26S proteasome regulatory subunit 7 (PSMC2) in Macaca mulatta

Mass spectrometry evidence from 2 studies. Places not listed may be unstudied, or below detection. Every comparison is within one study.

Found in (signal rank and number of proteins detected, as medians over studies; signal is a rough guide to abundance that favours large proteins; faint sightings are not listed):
  hippocampus	#770 of 5800 (1 study)
  pancreas	#770 of 5300 (1 study)
  spleen	#1000 of 6400 (1 study)
  superior temporal gyrus	#1000 of 6000 (1 study)
  ileocecum	#1000 of 5300 (1 study)
  supramarginal gyrus	#1100 of 6200 (1 study)
  frontal pole	#1200 of 6000 (1 study)
  fallopian tube	#1200 of 6400 (1 study)
  kidney	#1300 of 5900 (1 study)
  seminal plasma	#680 of 1600 (1 study)
  skin of back	#1200 of 5300 (1 study)
  carotid artery	#1300 of 4500 (1 study)
  uterus	#1400 of 4800 (1 study)
  femoral vein	#1200 of 3300 (1 study)
  heart	#2000 of 3300 (1 study)
  femoral artery	#2400 of 3500 (1 study)